PPFIA1 – PTPRF interacting protein alpha 1, Sus scrofa

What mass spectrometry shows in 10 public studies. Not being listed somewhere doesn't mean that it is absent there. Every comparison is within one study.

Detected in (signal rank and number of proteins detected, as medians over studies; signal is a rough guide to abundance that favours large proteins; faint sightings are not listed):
- endometrium [rank 1300 of 5100 (1 study)]
- cerebral cortex [rank 1600 of 4600 (1 study)]
- stomach fundus [rank 1300 of 2400 (1 study)]
- lung upper lobe [rank 1600 of 2900 (1 study)]
- lung lower lobe [rank 1700 of 3200 (1 study)]
- anterior pituitary cells [rank 2600 of 6400 (1 study)]
- pancreatic ductal organoids [rank 3200 of 8300 (1 study)]
- caudate nucleus [rank 2600 of 5100 (1 study)]
- pituitary gland [rank 3100 of 6400 (1 study)]
- duodenum [rank 2400 of 3500 (1 study)]
- lung [rank 3300 of 6100 (1 study)]
- pancreas [rank 3700 of 6900 (1 study)]
- liver [rank 3700 of 5600 (1 study)]